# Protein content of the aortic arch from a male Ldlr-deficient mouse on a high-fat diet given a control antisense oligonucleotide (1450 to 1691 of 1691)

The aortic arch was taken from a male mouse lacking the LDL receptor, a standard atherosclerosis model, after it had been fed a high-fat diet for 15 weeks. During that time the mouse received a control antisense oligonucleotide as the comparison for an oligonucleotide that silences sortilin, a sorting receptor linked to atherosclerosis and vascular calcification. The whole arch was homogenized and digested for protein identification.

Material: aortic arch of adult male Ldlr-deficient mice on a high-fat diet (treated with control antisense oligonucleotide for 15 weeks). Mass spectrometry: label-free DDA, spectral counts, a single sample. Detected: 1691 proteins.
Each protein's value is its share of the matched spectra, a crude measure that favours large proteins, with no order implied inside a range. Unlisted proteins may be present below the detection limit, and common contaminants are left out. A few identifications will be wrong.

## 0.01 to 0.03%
  Aak1 – AP2-associated protein kinase 1
  Aarsd1 – Alanyl-tRNA editing protein Aarsd1
  Abca1 – Phospholipid-transporting ATPase ABCA1
  Abcc1 – Multidrug resistance-associated protein 1
  Abcc9 – ATP-binding cassette sub-family C member 9
  Abcd3 – ATP-binding cassette sub-family D member 3
  Acad9 – Complex I assembly factor ACAD9, mitochondrial
  Acp6 – Lysophosphatidic acid phosphatase type 6
  Acyp2 – Acylphosphatase-2
  Adcy5 – Adenylate cyclase type 5
  Adh1 – Alcohol dehydrogenase 1
  Akr7a2 – Aflatoxin B1 aldehyde reductase member 2
  Ank2 – Ankyrin-2
  Ankfy1 – Rabankyrin-5
  Apmap – Adipocyte plasma membrane-associated protein
  Aprt – Adenine phosphoribosyltransferase
  Arfgap2 – ADP-ribosylation factor GTPase-activating protein 2
  Arhgef17 – Rho guanine nucleotide exchange factor 17
  Arl8a – ADP-ribosylation factor-like protein 8A
  Arsa – Arylsulfatase A
  Atox1 – Copper transport protein ATOX1
  Atp1a2 – Sodium/potassium-transporting ATPase subunit alpha-2
  Atp2a3 – Sarcoplasmic/endoplasmic reticulum calcium ATPase 3
  Atp5mf – ATP synthase F(0) complex subunit f, mitochondrial
  Atp5mk – ATP synthase F(0) complex subunit k, mitochondrial
  Atp5pb – ATP synthase peripheral stalk subunit b, mitochondrial
  Atp6v0d1 – V-type proton ATPase subunit d 1
  Axl – Tyrosine-protein kinase receptor UFO
  Azgp1 – Zinc-alpha-2-glycoprotein
  Bag5 – BAG family molecular chaperone regulator 5
  Bin2 – Bridging integrator 2
  Bpnt2 – Golgi-resident adenosine 3',5'-bisphosphate 3'-phosphatase
  C1qa – Complement C1q subcomponent subunit A
  C1qbp – Complement component 1 Q subcomponent-binding protein, mitochondrial
  C8b – Complement component C8 beta chain
  Ca2 – Carbonic anhydrase 2
  Cacybp – Calcyclin-binding protein
  Casp12 – Caspase-12
  Cav2 – Caveolin-2
  Cd44 – CD44 antigen
  Cd5l – CD5 antigen-like
  Cdkn2aip – CDKN2A-interacting protein
  Chad – Chondroadherin
  Chchd3 – MICOS complex subunit Mic19
  Chd4 – Chromodomain-helicase-DNA-binding protein 4
  Chordc1 – Cysteine and histidine-rich domain-containing protein 1
  Cirbp – Cold-inducible RNA-binding protein
  Ckm – Creatine kinase M-type
  Clasp2 – CLIP-associating protein 2
  Clcc1 – Chloride channel CLIC-like protein 1
  Cnot1 – CCR4-NOT transcription complex subunit 1
  Col4a2 – Collagen alpha-2(IV) chain
  Cops3 – COP9 signalosome complex subunit 3
  Cpe – Carboxypeptidase E
  Ctnnd1 – Catenin delta-1
  Dbn1 – Drebrin
  Dcun1d1 – DCN1-like protein 1
  Dguok – Deoxyguanosine kinase, mitochondrial
  Dhrs7 – Dehydrogenase/reductase SDR family member 7
  Dnajb11 – DnaJ homolog subfamily B member 11
  Edc4 – Enhancer of mRNA-decapping protein 4
  Eif3d – Eukaryotic translation initiation factor 3 subunit D
  Eif3g – Eukaryotic translation initiation factor 3 subunit G
  Eif5 – Eukaryotic translation initiation factor 5
  Elavl1 – ELAV-like protein 1
  Emc8 – ER membrane protein complex subunit 8
  Epdr1 – Mammalian ependymin-related protein 1
  Epn1 – Epsin-1
  Exoc3 – Exocyst complex component 3
  Exoc5 – Exocyst complex component 5
  Fat1 – FAT atypical cadherin 1
  Fhl3 – Four and a half LIM domains protein 3
  Fkbp7 – Peptidyl-prolyl cis-trans isomerase FKBP7
  Fkbp8 – Peptidyl-prolyl cis-trans isomerase FKBP8
  Fmo1 – Flavin-containing monooxygenase 1
  Gm58354 – Predicted gene, 58354
  Gmppb – Mannose-1-phosphate guanylyltransferase catalytic subunit beta
  Gna11 – Guanine nucleotide-binding protein subunit alpha-11
  Gns – N-acetylglucosamine-6-sulfatase
  Gsto1 – Glutathione S-transferase omega-1
  H2-Ab1 – H-2 class II histocompatibility antigen, A-D beta chain
  H3-3a – Histone H3.3
  Hdhd2 – Haloacid dehalogenase-like hydrolase domain-containing protein 2
  Hemk2 – Methyltransferase HEMK2
  Hmox1 – Heme oxygenase 1
  Hnrnph3 – Heterogeneous nuclear ribonucleoprotein H3
  Icam1 – Intercellular adhesion molecule 1
  Ifi35 – Interferon-induced 35 kDa protein homolog
  Ifitm2 – Interferon-induced transmembrane protein 2
  Igkv12-44 – Immunoglobulin kappa variable 12-44
  Inpp1 – Inositol polyphosphate 1-phosphatase
  Inpp5a – Inositol polyphosphate-5-phosphatase A
  Isoc2a – Isochorismatase domain-containing protein 2A
  Itgax – Integrin alpha-X
  Kctd12 – BTB/POZ domain-containing protein KCTD12
  Khdrbs1 – KH domain-containing, RNA-binding, signal transduction-associated protein 1
  Lamb1 – Laminin subunit beta-1
  Lemd2 – LEM domain-containing protein 2
  Lpl – Lipoprotein lipase
  Lyz2 – Lysozyme C-2
  Macroh2a1 – Core histone macro-H2A.1
  Map1lc3b – Microtubule-associated protein 1 light chain 3 beta
  Map7d1 – MAP7 domain-containing protein 1
  Mat2a – S-adenosylmethionine synthase isoform type-2
  Mat2b – Methionine adenosyltransferase 2 subunit beta
  Mdp1 – Magnesium-dependent phosphatase 1
  Metap2 – Methionine aminopeptidase 2
  Micos13 – MICOS complex subunit MIC13
  Mon2 – Protein MON2 homolog
  Mpp1 – 55 kDa erythrocyte membrane protein
  Mri1 – Methylthioribose-1-phosphate isomerase
  Msr1 – Macrophage scavenger receptor types I and II
  Mtx2 – Metaxin-2
  Mybbp1a – Myb-binding protein 1A
  Mydgf – Myeloid-derived growth factor
  Ncln – BOS complex subunit NCLN
  Ndufa12 – NADH dehydrogenase [ubiquinone] 1 alpha subcomplex subunit 12
  Ndufa5 – NADH dehydrogenase [ubiquinone] 1 alpha subcomplex subunit 5
  Ndufs4 – NADH dehydrogenase [ubiquinone] iron-sulfur protein 4, mitochondrial
  Nfs1 – Cysteine desulfurase
  Nherf1 – Na(+)/H(+) exchange regulatory cofactor NHE-RF1
  Nin – Ninein
  Nono – Non-POU domain-containing octamer-binding protein
  Nploc4 – Nuclear protein localization protein 4 homolog
  Nrp1 – Neuropilin-1
  Nt5c2 – Cytosolic purine 5'-nucleotidase
  Nup205 – MKIAA0225 protein
  Osbp – Oxysterol-binding protein 1
  Osbpl9 – Oxysterol-binding protein-related protein 9
  P01864 – Ig gamma-2A chain C region secreted form
  P03987 – Ig gamma-3 chain C region
  P3h3 – Prolyl 3-hydroxylase 3
  Pcolce – Procollagen C-endopeptidase enhancer 1
  Pcyt1a – Choline-phosphate cytidylyltransferase A
  Pdcd5 – Programmed cell death protein 5
  Pdcl3 – Phosducin-like protein 3
  Pfas – Phosphoribosylformylglycinamidine synthase
  Pfdn6 – Prefoldin subunit 6
  Pfkm – ATP-dependent 6-phosphofructokinase, muscle type
  Pik3r1 – Phosphatidylinositol 3-kinase regulatory subunit alpha
  Pld3 – 5'-3' exonuclease PLD3
  Pld4 – 5'-3' exonuclease PLD4
  Plod3 – Multifunctional procollagen lysine hydroxylase and glycosyltransferase LH3
  Pmm2 – Phosphomannomutase 2
  Ppfia1 – Liprin-alpha 1
  Ppm1a – Protein phosphatase 1A
  Ppme1 – Protein phosphatase methylesterase 1
  Ppp1r21 – Protein phosphatase 1 regulatory subunit 21
  Ppp2ca – Serine/threonine-protein phosphatase 2A catalytic subunit alpha isoform
  Ppt1 – Palmitoyl-protein thioesterase 1
  Prg4 – Proteoglycan 4
  Prkaa1 – 5'-AMP-activated protein kinase catalytic subunit alpha-1
  Prkab2 – 5'-AMP-activated protein kinase subunit beta-2
  Psma3 – Proteasome subunit alpha type-3
  Psmb7 – Proteasome subunit beta type-7
  Psmd14 – 26S proteasome non-ATPase regulatory subunit 14
  Psme2 – Proteasome activator complex subunit 2
  Pycard – Apoptosis-associated speck-like protein containing a CARD
  Q544V4 – Vascular cell adhesion protein 1
  Q6PIU9 – Uncharacterized protein FLJ45252 homolog
  Q8CD63 – RRM domain-containing protein
  Qsox1 – Sulfhydryl oxidase 1
  Rab21 – Ras-related protein Rab-21
  Rab9a – Ras-related protein Rab-9A
  Rac1 – Ras-related C3 botulinum toxin substrate 1
  Raly – RNA-binding protein Raly
  Rap1a – Ras-related protein Rap-1A
  Rbp4 – Retinol-binding protein 4
  Rbpms – RNA-binding protein with multiple splicing
  Reep5 – Receptor expression-enhancing protein 5
  Rgs10 – Regulator of G-protein signaling 10
  Rpl19 – Large ribosomal subunit protein eL19
  Rpl27a – Large ribosomal subunit protein uL15
  Rpl9 – Large ribosomal subunit protein uL6
  Rps11 – Small ribosomal subunit protein uS17
  Rps12 – Small ribosomal subunit protein eS12
  Rps16 – Small ribosomal subunit protein uS9
  Rps20 – Small ribosomal subunit protein uS10
  Rps27 – Small ribosomal subunit protein eS27
  Rps6ka3 – Ribosomal protein S6 kinase alpha-3
  Rufy1 – RUN and FYVE domain-containing protein 1
  Rwdd1 – RWD domain-containing protein 1
  Scamp1 – Secretory carrier-associated membrane protein 1
  Sdf4 – 45 kDa calcium-binding protein
  Sec24b – SEC24 homolog B, COPII coat complex component
  Septin6 – Septin-6
  Serpinf2 – Alpha-2-antiplasmin
  Sgta – Small glutamine-rich tetratricopeptide repeat-containing protein alpha
  Sh3bgr – SH3 domain-binding glutamic acid-rich protein
  Sh3gl1 – Endophilin-A2
  Slc1a5 – Neutral amino acid transporter B(0)
  Smoc1 – SPARC-related modular calcium-binding protein 1
  Snrpa – U1 small nuclear ribonucleoprotein A
  Snrpa1 – U2 small nuclear ribonucleoprotein A'
  Snx3 – Sorting nexin-3
  Snx5 – Sorting nexin-5
  Sqstm1 – Sequestosome-1
  Srm – Spermidine synthase
  Srp54 – Signal recognition particle subunit SRP54
  Srp72 – Signal recognition particle subunit SRP72
  Sspn – Sarcospan
  Stam – Signal transducing adapter molecule 1
  Stbd1 – Starch-binding domain-containing protein 1
  Susd5 – Sushi domain containing 5
  Swap70 – Switch-associated protein 70
  Sypl1 – Synaptophysin-like protein 1
  Tcea1 – Transcription elongation factor A protein 1
  Tcerg1 – Transcription elongation regulator 1
  Thbs2 – Thrombospondin-2
  Thy1 – Thy-1 membrane glycoprotein
  Timm44 – Mitochondrial import inner membrane translocase subunit TIM44
  Tm9sf2 – Transmembrane 9 superfamily member 2
  Tmed7 – Transmembrane emp24 domain-containing protein 7
  Tmt1a – UbiE1
  Tnik – Traf2 and NCK-interacting protein kinase
  Tpp2 – Tripeptidyl-peptidase 2
  Tppp3 – Tubulin polymerization-promoting protein family member 3
  Trap1 – Heat shock protein 75 kDa, mitochondrial
  Trappc3 – Trafficking protein particle complex subunit 3
  Triobp – TRIO and F-actin-binding protein
  Trip12 – E3 ubiquitin-protein ligase TRIP12
  Tsg101 – Tumor susceptibility gene 101 protein
  Tsn – Translin
  Tuba1c – Tubulin alpha-1C chain
  Tubb4a – Tubulin beta-4A chain
  Txn – Thioredoxin
  U2af2 – Splicing factor U2AF 65 kDa subunit
  Uaca – Uveal autoantigen with coiled-coil domains and ankyrin repeats
  Ube2m – NEDD8-conjugating enzyme Ubc12
  Ufl1 – E3 UFM1-protein ligase 1
  Ufm1 – Ubiquitin-fold modifier 1
  Uqcr10 – Cytochrome b-c1 complex subunit 9
  Uqcrb – Cytochrome b-c1 complex subunit 7
  Uqcrq – Cytochrome b-c1 complex subunit 8
  Usp7 – Ubiquitin carboxyl-terminal hydrolase 7
  Usp8 – Ubiquitin carboxyl-terminal hydrolase 8
  Vac14 – Protein VAC14 homolog
  Vamp8 – Vesicle-associated membrane protein 8
  Vbp1 – Prefoldin subunit 3
  Vps29 – Vacuolar protein sorting-associated protein 29
  Wasf2 – Actin-binding protein WASF2
  Washc2 – WASH complex subunit 2